SCO6282 – 3-oxoacyl-[acyl-carrier protein] reductase in Streptomyces coelicolor

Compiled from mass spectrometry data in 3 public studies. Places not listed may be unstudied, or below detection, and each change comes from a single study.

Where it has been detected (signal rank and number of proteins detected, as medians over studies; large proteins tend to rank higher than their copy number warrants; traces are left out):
• cultured cells | no. 230 of 2000 (2 studies, 14 to 440)

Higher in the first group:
• strain 2H1A vs wild type — Streptomyces coelicolor colonies grown on SFM agar — 10x (n=3)
• strain 2H1I vs wild type — Streptomyces coelicolor colonies grown on SFM agar — 9x (n=3)
• strain 8H1B vs wild type — Streptomyces coelicolor colonies grown on SFM agar — 10x (n=3)
• strain 9H1A vs wild type — Streptomyces coelicolor colonies grown on SFM agar — 9.4x (n=3)
• strain 9H1B vs wild type — Streptomyces coelicolor colonies grown on SFM agar — 8.8x (n=3)

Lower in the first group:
• M1152 vs M145 at 33 h after inoculation — mycelium of Streptomyces coelicolor M1152 from batch fermentations vs mycelium of Streptomyces coelicolor M145 from batch fermentations — 120x (n=3)